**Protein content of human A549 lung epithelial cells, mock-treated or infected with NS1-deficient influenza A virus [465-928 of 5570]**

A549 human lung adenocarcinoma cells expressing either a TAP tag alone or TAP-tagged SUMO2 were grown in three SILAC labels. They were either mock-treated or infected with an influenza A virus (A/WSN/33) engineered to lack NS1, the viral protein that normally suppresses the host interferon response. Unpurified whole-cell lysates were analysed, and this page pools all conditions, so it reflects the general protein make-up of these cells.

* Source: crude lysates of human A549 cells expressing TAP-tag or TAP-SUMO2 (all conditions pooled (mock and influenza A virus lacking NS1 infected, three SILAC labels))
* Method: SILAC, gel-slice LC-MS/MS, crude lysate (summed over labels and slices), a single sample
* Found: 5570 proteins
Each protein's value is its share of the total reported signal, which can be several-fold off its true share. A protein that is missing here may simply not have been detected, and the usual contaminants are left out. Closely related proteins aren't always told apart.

465. RBMX  0.031%
466. RPLP1  0.031%
467. RPL26L1  0.031%
468. PDXK  0.031%
469. PSMC4  0.03%
470. IFIT3  0.03%
471. HMOX1  0.03%
472. CKAP4  0.03%
473. RPL28  0.03%
474. RPL30  0.03%
475. RPL35  0.03%
476. S100A4  0.03%
477. HNRNPUL2  0.03%
478. PSMC5  0.029%
479. SPR  0.029%
480. HYOU1  0.029%
481. EIF3F  0.029%
482. KPNA2  0.029%
483. QARS1  0.029%
484. DARS1  0.029%
485. TOP2A  0.029%
486. SF3B2  0.029%
487. TJP1  0.029%
488. SLC25A6  0.029%
489. PSMB3  0.029%
490. SRSF3  0.029%
491. RRP12  0.029%
492. RPS24  0.029%
493. APMAP  0.029%
494. CSRP1  0.028%
495. MYH10  0.028%
496. FKBP3  0.028%
497. CORO1C  0.028%
498. SOD1  0.028%
499. GLUD1/GLUD2  0.028%
500. RPS15A  0.028%
501. CTPS1  0.028%
502. RBBP4  0.028%
503. AP2A1  0.028%
504. SPATA18  0.028%
505. CAPZA2  0.028%
506. PSMA3  0.027%
507. TNS3  0.027%
508. TOP2B  0.027%
509. DDOST  0.027%
510. ESYT1  0.027%
511. RPL34  0.027%
512. GCLC  0.027%
513. GTF2I  0.027%
514. DDX46  0.027%
515. VDAC3  0.027%
516. EHD1  0.027%
517. PRPS1  0.027%
518. RAC1  0.027%
519. SLC7A5  0.027%
520. PAFAH1B3  0.027%
521. RNPEP  0.027%
522. YARS1  0.027%
523. RAB5C  0.027%
524. GRHPR  0.026%
525. CYB5B  0.026%
526. RPS26/RPS26P11  0.026%
527. RTCB  0.026%
528. CDK1  0.026%
529. UBR4  0.026%
530. AGR2  0.026%
531. IARS2  0.026%
532. STOML2  0.026%
533. EIF3M  0.026%
534. PDLIM1  0.026%
535. DNAJA2  0.026%
536. CAPZA1  0.026%
537. TBCB  0.026%
538. RTRAF  0.026%
539. ACADVL  0.026%
540. STAT1  0.026%
541. GLS  0.026%
542. SNRPB  0.025%
543. NAA15  0.025%
544. GLOD4  0.025%
545. TUBA4A  0.025%
546. RPS20  0.025%
547. CCAR2  0.025%
548. RPL21  0.025%
549. NUP205  0.025%
550. FUBP1  0.025%
551. OTUB1  0.025%
552. GOT1  0.025%
553. HEATR1  0.025%
554. ARPC1B  0.025%
555. CAVIN1  0.025%
556. EEF1A2  0.025%
557. ZC3HAV1  0.025%
558. HDGF  0.025%
559. TOMM40  0.025%
560. NASP  0.025%
561. HNRNPDL  0.025%
562. PSME3  0.025%
563. HNRNPH3  0.025%
564. PSMD12  0.025%
565. EIF3I  0.024%
566. CRYZ  0.024%
567. MYO1B  0.024%
568. RPS12  0.024%
569. CKAP5  0.024%
570. CSDE1  0.024%
571. ALDH7A1  0.024%
572. PDCD11  0.024%
573. U2AF2  0.024%
574. RSL1D1  0.024%
575. SNRPA  0.024%
576. CNDP2  0.024%
577. USP7  0.024%
578. DLD  0.024%
579. DTYMK  0.024%
580. ERP29  0.024%
581. PUF60  0.024%
582. NUP93  0.024%
583. NUDC  0.024%
584. RAB2A  0.024%
585. SEPTIN9  0.024%
586. ACSL3  0.024%
587. HACD3  0.023%
588. TRAP1  0.023%
589. EIF3K  0.023%
590. SFN  0.023%
591. CTTN  0.023%
592. USP9X  0.023%
593. FEN1  0.023%
594. SHMT2  0.023%
595. FDXR  0.023%
596. SF3A1  0.023%
597. MACF1  0.023%
598. UBE2I  0.023%
599. PSMC1  0.023%
600. HSP90AB2P  0.023%
601. SLC1A5  0.023%
602. PLOD2  0.023%
603. EML4  0.023%
604. SQOR  0.023%
605. CTNND1  0.023%
606. ECPAS  0.023%
607. H2AZ2/H2AZ1  0.023%
608. SAE1  0.023%
609. RPL31  0.023%
610. TPM2  0.022%
611. UGGT1  0.022%
612. FABP5  0.022%
613. ALDH3A2  0.022%
614. CPNE3  0.022%
615. PEPD  0.022%
616. PSMD8  0.022%
617. RCN1  0.022%
618. ACO1  0.022%
619. IFIT2  0.022%
620. CAST  0.022%
621. NAPA  0.022%
622. TP53I3  0.022%
623. EIF3D  0.022%
624. GFPT1  0.022%
625. GLO1  0.022%
626. MX1  0.022%
627. RANBP2  0.022%
628. ACTR2  0.022%
629. PSMD5  0.021%
630. RBBP7  0.021%
631. ADH5  0.021%
632. RPS15  0.021%
633. NCAPD2  0.021%
634. SMC2  0.021%
635. SEPTIN2  0.021%
636. ALYREF  0.021%
637. DNM1L  0.021%
638. ABCE1  0.021%
639. DPP3  0.021%
640. CHD4  0.021%
641. HSD17B4  0.021%
642. BTF3  0.021%
643. PSMB6  0.021%
644. PRPF19  0.021%
645. AK2  0.021%
646. TXNDC5  0.021%
647. BLVRA  0.021%
648. STAT3  0.021%
649. NSFL1C  0.021%
650. EFHD2  0.021%
651. OGDH  0.021%
652. NIBAN2  0.021%
653. EIF5B  0.021%
654. NME1  0.02%
655. PON2  0.02%
656. UBE2M  0.02%
657. ANXA7  0.02%
658. UBE2N  0.02%
659. API5  0.02%
660. PSMD14  0.02%
661. LARP1  0.02%
662. STRAP  0.02%
663. MGST1  0.02%
664. RRM1  0.02%
665. MRPL12  0.02%
666. NOP56  0.02%
667. ARHGAP1  0.02%
668. PRKCSH  0.02%
669. FLII  0.02%
670. ELAVL1  0.02%
671. SQSTM1  0.02%
672. PSMD6  0.02%
673. SEC13  0.02%
674. ITGA2  0.02%
675. POLRMT  0.02%
676. RRBP1  0.02%
677. NIT2  0.02%
678. PGLS  0.019%
679. MIF  0.019%
680. SEC23A  0.019%
681. EIF4H  0.019%
682. RANBP1  0.019%
683. ALDH18A1  0.019%
684. HMGB3  0.019%
685. EIF4B  0.019%
686. ATP5F1C  0.019%
687. CALM2  0.019%
688. TOP1  0.019%
689. NSUN2  0.019%
690. HARS1  0.019%
691. RBM3  0.019%
692. BCAP31  0.019%
693. INF2  0.019%
694. NOP2  0.019%
695. ANXA11  0.019%
696. SDHA  0.019%
697. LONP1  0.019%
698. RAB14  0.019%
699. PGM1  0.019%
700. LACTB2  0.019%
701. LAP3  0.019%
702. ACAT2  0.019%
703. MT-CO2  0.019%
704. ARPC4  0.019%
705. ADAR  0.019%
706. MSH6  0.019%
707. ALDH2  0.019%
708. GCLM  0.019%
709. SRSF2/SRSF8  0.019%
710. RANGAP1  0.019%
711. IDH3A  0.019%
712. IDE  0.019%
713. SEPTIN7  0.018%
714. RPL35A  0.018%
715. CNP  0.018%
716. ATP5PD  0.018%
717. ELOB  0.018%
718. EIF2S2  0.018%
719. UNC45A  0.018%
720. MUC16  0.018%
721. PPM1G  0.018%
722. CYRIB  0.018%
723. PPP1CB  0.018%
724. GEMIN5  0.018%
725. ESD  0.018%
726. PSMB4  0.018%
727. RPS23  0.018%
728. SRSF7  0.018%
729. PGRMC1  0.018%
730. PSME4  0.018%
731. UPF1  0.018%
732. CSNK2A1/CSNK2A3  0.018%
733. CAPRIN1  0.017%
734. HSD17B12  0.017%
735. HSPBP1  0.017%
736. NUDT4  0.017%
737. CYFIP1  0.017%
738. TARDBP  0.017%
739. NUDT5  0.017%
740. PSAP  0.017%
741. TXNL1  0.017%
742. NAT10  0.017%
743. DCTN1  0.017%
744. FH  0.017%
745. MTCH2  0.017%
746. HSPA2  0.017%
747. DLST  0.017%
748. ACTR1A  0.017%
749. XPO7  0.017%
750. AIFM1  0.017%
751. NLN  0.017%
752. BUB3  0.017%
753. CNOT1  0.017%
754. NUDT21  0.017%
755. KNTC1  0.017%
756. ITGA3  0.017%
757. ATP5PB  0.017%
758. FARSB  0.017%
759. MSH2  0.017%
760. TRIM16  0.017%
761. NCBP1  0.016%
762. PAFAH1B1  0.016%
763. DSP  0.016%
764. BZW1  0.016%
765. DDX6  0.016%
766. SMC4  0.016%
767. SLC25A11  0.016%
768. DDX42  0.016%
769. H1-5  0.016%
770. SEC23IP  0.016%
771. JUP  0.016%
772. CARS1  0.016%
773. IGF2BP1  0.016%
774. EIF5  0.016%
775. IDH2  0.016%
776. ATPAF1  0.016%
777. RPL32  0.016%
778. ATP2B1  0.016%
779. ADSS2  0.016%
780. LMAN2  0.016%
781. ME1  0.016%
782. OAT  0.016%
783. HK1  0.016%
784. AP1G1  0.016%
785. CUL4B  0.016%
786. ELAC2  0.016%
787. ARPC3  0.016%
788. DEK  0.016%
789. ACAT1  0.016%
790. AIMP2  0.016%
791. CLUH  0.016%
792. SNRNP70  0.016%
793. SRM  0.016%
794. SRRM2  0.016%
795. RBM8A  0.016%
796. RCC1  0.015%
797. TMOD3  0.015%
798. CDC37  0.015%
799. PITRM1  0.015%
800. CBX3  0.015%
801. TNPO3  0.015%
802. TWF1  0.015%
803. MCTS1  0.015%
804. NUP155  0.015%
805. MTREX  0.015%
806. HINT1  0.015%
807. PSMD4  0.015%
808. RBM25  0.015%
809. RPS27  0.015%
810. PSMD7  0.015%
811. AIMP1  0.015%
812. SERPINB1  0.015%
813. NCEH1  0.015%
814. MAP2K2  0.015%
815. NDUFS1  0.015%
816. SMC1A  0.015%
817. IPO9  0.015%
818. SAR1A  0.015%
819. SOD2  0.015%
820. PPA2  0.015%
821. SFXN1  0.015%
822. HP1BP3  0.015%
823. GBF1  0.015%
824. UGP2  0.015%
825. SKP1  0.015%
826. CTSB  0.015%
827. CYC1  0.015%
828. TMX1  0.015%
829. CLPTM1  0.015%
830. TBCD  0.015%
831. NCKAP1  0.015%
832. SNRPD2  0.014%
833. MYO1E  0.014%
834. PRMT5  0.014%
835. U2AF1  0.014%
836. ABCF1  0.014%
837. SMS  0.014%
838. NAXE  0.014%
839. NRDC  0.014%
840. TMED10  0.014%
841. RBM14  0.014%
842. RDX  0.014%
843. NT5C2  0.014%
844. UMPS  0.014%
845. MESD  0.014%
846. NOP58  0.014%
847. CFL2  0.014%
848. MTHFD2  0.014%
849. CHORDC1  0.014%
850. SBDS  0.014%
851. AP3D1  0.014%
852. S100A11  0.014%
853. ERO1A  0.014%
854. EGFR  0.014%
855. DDX18  0.014%
856. ARPC5  0.014%
857. NSF  0.014%
858. RPL36AL/RPL36A  0.014%
859. SRSF6  0.014%
860. PELP1  0.014%
861. RALY  0.014%
862. TCEA1  0.014%
863. LYPLA1  0.014%
864. SRP72  0.014%
865. RIGI  0.014%
866. PCMT1  0.014%
867. EMC1  0.014%
868. PDHB  0.014%
869. UBE2V1  0.014%
870. ARCN1  0.014%
871. RPL36  0.014%
872. XPO5  0.014%
873. CSNK2B  0.014%
874. PDHA1  0.014%
875. HSPE1-MOB4  0.014%
876. LMNB2  0.014%
877. NDUFS3  0.014%
878. SMC3  0.013%
879. ACO2  0.013%
880. TIMM50  0.013%
881. AP2M1  0.013%
882. GTPBP4  0.013%
883. ATL3  0.013%
884. DNAJB1  0.013%
885. THRAP3  0.013%
886. SRP68  0.013%
887. XPOT  0.013%
888. ASNS  0.013%
889. SPAG9  0.013%
890. NMT1  0.013%
891. TPD52L2  0.013%
892. S100A10  0.013%
893. SSBP1  0.013%
894. ACP1  0.013%
895. NAP1L4  0.013%
896. DCTN2  0.013%
897. VPS29  0.013%
898. NDUFA9  0.013%
899. SRRT  0.013%
900. DNM2  0.013%
901. RCC2  0.013%
902. HPGD  0.013%
903. SNRPA1  0.013%
904. HSPE1  0.013%
905. PGAM5  0.013%
906. UBE2L3  0.013%
907. ARF4  0.013%
908. UBQLN1  0.013%
909. GNB1  0.013%
910. SART3  0.013%
911. ACOT9  0.013%
912. CNPY2  0.013%
913. CLTA  0.013%
914. SEC31A  0.013%
915. AP1M1  0.013%
916. SUPT5H  0.013%
917. HMGA1  0.013%
918. TOMM70  0.013%
919. PYGL  0.013%
920. FAM120A  0.013%
921. GNAS  0.013%
922. PNPT1  0.013%
923. EMD  0.013%
924. AP3B1  0.013%
925. OAS3  0.013%
926. ISG15  0.012%
927. TUBB6  0.012%
928. PSMF1  0.012%